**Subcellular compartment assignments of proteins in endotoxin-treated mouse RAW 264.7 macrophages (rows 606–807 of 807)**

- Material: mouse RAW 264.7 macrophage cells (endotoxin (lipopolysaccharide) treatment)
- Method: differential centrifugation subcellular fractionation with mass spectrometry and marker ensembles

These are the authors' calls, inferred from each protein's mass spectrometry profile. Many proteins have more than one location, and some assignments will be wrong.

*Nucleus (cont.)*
Gene name	Protein name	Note
Gtpbp4	GTP-binding protein 4	
H1-1	Histone H1.1	
H1-2	Histone H1.2	
H2ac20	Histone H2A type 2-C	
H2az1	Histone H2A.Z	
H4c1	Histone H4	
Hnrnpa0	Heterogeneous nuclear ribonucleoprotein A0	
Hnrnpa3	Heterogeneous nuclear ribonucleoprotein A3	
Hnrnpab	Heterogeneous nuclear ribonucleoprotein A/B	
Hnrnpd	Heterogeneous nuclear ribonucleoprotein D0	
Hnrnph1	Heterogeneous nuclear ribonucleoprotein H	
Hnrnph2	Heterogeneous nuclear ribonucleoprotein H2	
Hnrnpl	Heterogeneous nuclear ribonucleoprotein L	
Hnrnpm	Heterogeneous nuclear ribonucleoprotein M	
Hnrnpr	Heterogeneous nuclear ribonucleoprotein Q	
Hnrnpu	Heterogeneous nuclear ribonucleoprotein U	
Hp1bp3	Heterochromatin protein 1-binding protein 3	
Hpf1	Histone PARylation factor 1	
Ilf2	Interleukin enhancer-binding factor 2	
Ilf3	Interleukin enhancer-binding factor 3	
Imp3	U3 small nucleolar ribonucleoprotein protein IMP3	
Imp4	U3 small nucleolar ribonucleoprotein protein IMP4	
Kat7	Histone acetyltransferase KAT7	
Khdrbs1	KH domain-containing, RNA-binding, signal transduction-associated protein 1	
Lbr	Delta(14)-sterol reductase LBR	
Lmna	Prelamin-A/C	
Lmnb1	Lamin-B1	
Lmnb2	Lamin-B2	
Lsm3	U6 snRNA-associated Sm-like protein LSm3	
Lsm8	U6 snRNA-associated Sm-like protein LSm8	
Luc7l	Putative RNA-binding protein Luc7-like 1	
Lyar	Cell growth-regulating nucleolar protein	
Macroh2a1	Core histone macro-H2A.1	
Mak16	Protein MAK16 homolog	
Matr3	Matrin-3	
Mcm5	DNA replication licensing factor MCM5	
Mgat1	Alpha-1,3-mannosyl-glycoprotein 2-beta-N-acetylglucosaminyltransferase	annotated in UniProt as Golgi and cytoplasm
Mre11	Double-strand break repair protein MRE11	
Mrto4	mRNA turnover protein 4 homolog	
Mtrex	Exosome RNA helicase MTR4	
Mybbp1a	Myb-binding protein 1A	
Naa40	N-alpha-acetyltransferase 40	
Nat10	RNA cytidine acetyltransferase	
Ncapd2	Condensin complex subunit 1	
Ncbp1	Nuclear cap-binding protein subunit 1	
Nfkb1	Nuclear factor NF-kappa-B p105 subunit	
Ngdn	Neuroguidin	
Nifk	MKI67 FHA domain-interacting nucleolar phosphoprotein	
Noc3l	Nucleolar complex protein 3 homolog	
Noc4l	Nucleolar complex protein 4 homolog	
Nol10	Nucleolar protein 10	
Nol11	Nucleolar protein 11	
Nol6	Nucleolar protein 6	
Nono	Non-POU domain-containing octamer-binding protein	
Nop14	Nucleolar protein 14	
Nop2	NOP2 nucleolar protein	
Nop56	Nucleolar protein 56	
Nop58	Nucleolar protein 58	
Nsa2	Ribosome biogenesis protein NSA2 homolog	
Nup133	Nuclear pore complex protein Nup133	
Nup155	Nuclear pore complex protein Nup155	
Nup210	Nuclear pore membrane glycoprotein 210	
Nup35	Nucleoporin NUP35	
Nup43	Nucleoporin Nup43	
Nup62	Nuclear pore glycoprotein p62	
Nup93	Nuclear pore complex protein Nup93	
Nxf1	Nuclear RNA export factor 1	
Ogt	UDP-N-acetylglucosamine--peptide N-acetylglucosaminyltransferase 110 kDa subunit	
Pabpn1	Polyadenylate-binding protein 2	
Pak1ip1	p21-activated protein kinase-interacting protein 1	
Parp1	Poly (ADP-ribose) polymerase family, member 1	
Pcbp1	Poly(rC)-binding protein 1	
Pcyox1	Prenylcysteine oxidase 1	annotated in UniProt as lysosome
Pdcd11	Protein RRP5 homolog	
Pes1	Pescadillo homolog	
Phf5a	PHD finger-like domain-containing protein 5A	
Plrg1	Pleiotropic regulator 1	
Pnn	Pinin	
Polr2a	DNA-directed RNA polymerase II subunit RPB1	
Polr2e	DNA-directed RNA polymerases I, II, and III subunit RPABC1	
Ppan	Suppressor of SWI4 1 homolog	
Ppp1ca	Serine/threonine-protein phosphatase PP1-alpha catalytic subunit	
Prdx4	Peroxiredoxin-4	annotated in UniProt as cytoplasm and endoplasmic reticulum
Prp4k	Serine/threonine-protein kinase PRP4 homolog	
Prpf19	Pre-mRNA-processing factor 19	
Prpf3	U4/U6 small nuclear ribonucleoprotein Prp3	
Prpf31	U4/U6 small nuclear ribonucleoprotein Prp31	
Prpf38a	Pre-mRNA-splicing factor 38A	
Prpf4	U4/U6 small nuclear ribonucleoprotein Prp4	
Prpf40a	Pre-mRNA-processing factor 40 homolog A	
Prpf6	Pre-mRNA-processing factor 6	
Prpf8	Pre-mRNA-processing-splicing factor 8	
Pspc1	Paraspeckle component 1	
Ptbp3	Polypyrimidine tract-binding protein 3	
Ptgs2	Prostaglandin G/H synthase 2	
Puf60	Poly(U)-binding-splicing factor PUF60	
Pum3	Pumilio homolog 3	
Pwp2	Periodic tryptophan protein 2 homolog	
Rad21	Double-strand-break repair protein rad21 homolog	
Rae1	mRNA export factor	
Raly	RNA-binding protein Raly	
Ranbp2	E3 SUMO-protein ligase RanBP2	
Rangap1	Ran GTPase-activating protein 1	
Rbm10	RNA-binding protein 10	
Rbm14	RNA-binding protein 14	
Rbm15	RNA-binding protein 15	
Rbm19	Probable RNA-binding protein 19	
Rbm28	RNA-binding protein 28	
Rbm39	RNA-binding protein 39	
Rbpj	Recombining binding protein suppressor of hairless	
Rcc1	Regulator of chromosome condensation	
Rcc2	Protein RCC2	
Rcl1	RNA 3'-terminal phosphate cyclase-like protein	
Rfc4	Replication factor C subunit 4	
Rnf40	E3 ubiquitin-protein ligase BRE1B	
Rnps1	RNA-binding protein with serine-rich domain 1	
Rpf2	Ribosome production factor 2 homolog	
Rplp1	Large ribosomal subunit protein P1	
Rps28	Small ribosomal subunit protein eS28	
Rrp12	RRP12-like protein	
Rrp15	RRP15-like protein	
Rrp7a	Ribosomal RNA-processing protein 7 homolog A	
Rrs1	Ribosome biogenesis regulatory protein homolog	
Rsl1d1	Ribosomal L1 domain-containing protein 1	
Ruvbl1	RuvB-like 1	
Ruvbl2	RuvB-like 2	
Sart1	U4/U6.U5 tri-snRNP-associated protein 1	
Sdad1	Protein SDA1 homolog	
Senp3	Sentrin-specific protease 3	
Sf3a1	Splicing factor 3A subunit 1	
Sf3a3	Splicing factor 3A subunit 3	
Sf3b1	Splicing factor 3B subunit 1 domain-containing protein	
Sf3b2	Splicing factor 3B subunit 2	
Sf3b3	Splicing factor 3B subunit 3	
Sf3b4	Splicing factor 3B subunit 4	
Sfpq	Splicing factor, proline- and glutamine-rich	
Slfn5	Schlafen family member 5	
Sltm	SAFB-like transcription modulator	
Smarca5	SWI/SNF-related matrix-associated actin-dependent regulator of chromatin subfamily A member 5	
Smarcb1	SWI/SNF-related matrix-associated actin-dependent regulator of chromatin subfamily B member 1	
Smarcc2	SWI/SNF complex subunit SMARCC2	
Smarcd2	SWI/SNF-related matrix-associated actin-dependent regulator of chromatin subfamily D member 2	
Smc1a	Structural maintenance of chromosomes protein 1A	
Smc3	Structural maintenance of chromosomes protein 3	
Smc4	Structural maintenance of chromosomes protein 4	
Smchd1	Structural maintenance of chromosomes flexible hinge domain-containing protein 1	
Smu1	WD40 repeat-containing protein SMU1	
Snrnp200	U5 small nuclear ribonucleoprotein 200 kDa helicase	
Snrnp40	U5 small nuclear ribonucleoprotein 40 kDa protein	
Snrpa1	U2 small nuclear ribonucleoprotein A'	
Snrpb	Small nuclear ribonucleoprotein-associated protein B	
Snrpd3	Small nuclear ribonucleoprotein Sm D3	
Snrpe	Small nuclear ribonucleoprotein E	
Snw1	SNW domain-containing protein 1	
Srrm1	Serine/arginine repetitive matrix protein 1	
Srrm2	Serine/arginine repetitive matrix protein 2	
Srsf1	Serine/arginine-rich splicing factor 1	
Srsf10	Serine/arginine-rich splicing factor 10	
Srsf11	Splicing factor, arginine/serine-rich 11	
Srsf6	Serine/arginine-rich splicing factor 6	
Srsf9	Serine/arginine-rich splicing factor 9	
Ssb	Lupus La protein homolog	
Sumo1	Small ubiquitin-related modifier 1	
Sumo2	Small ubiquitin-related modifier 2	
Sun2	SUN domain-containing protein 2	
Supt16h	FACT complex subunit SPT16	
Syne3	Nesprin-3	
Tardbp	TAR DNA-binding protein 43	
Tbl3	Transducin beta-like protein 3	
Tcerg1	Transcription elongation regulator 1	
Tcof1	Treacle protein	
Tex10	Testis-expressed protein 10	
Thoc1	THO complex subunit 1	
Thoc6	THO complex subunit 6 homolog	
Tmem176b	Transmembrane protein 176B	
Tmpo	Lamina-associated polypeptide 2, isoforms beta/delta/epsilon/gamma	
Tnfaip2	Tumor necrosis factor alpha-induced protein 2	
Top1	DNA topoisomerase 1	
Top2a	DNA topoisomerase 2-alpha	
Top2b	DNA topoisomerase 2-beta	
Tor1aip1	Torsin-1A-interacting protein 1	
Tra2a	Transformer-2 protein homolog alpha	
Tra2b	Transformer-2 protein homolog beta	
Trim28	Transcription intermediary factor 1-beta	
U2af2	Splicing factor U2AF 65 kDa subunit	
Usp39	Ubiquitin carboxyl-terminal hydrolase 39	
Utp14a	U3 small nucleolar RNA-associated protein 14 homolog A	
Utp15	U3 small nucleolar RNA-associated protein 15 homolog	
Utp18	U3 small nucleolar RNA-associated protein 18 homolog	
Utp3	Something about silencing protein 10	
Utp4	U3 small nucleolar RNA-associated protein 4 homolog	
Vps26a	Vacuolar protein sorting-associated protein 26A	annotated in UniProt as cytoplasm and endosome membrane
Vrk1	Serine/threonine-protein kinase VRK1	
Vrk2	Serine/threonine-protein kinase VRK2	
Wdr18	WD repeat-containing protein 18	
Wdr3	WD repeat-containing protein 3	
Wdr36	WD repeat domain 36	
Wdr75	WD repeat-containing protein 75	
Xab2	Pre-mRNA-splicing factor SYF1	
Xrn2	5'-3' exoribonuclease 2	
Zeb2	Zinc finger E-box-binding homeobox 2	
Zfp36	mRNA decay activator protein ZFP36	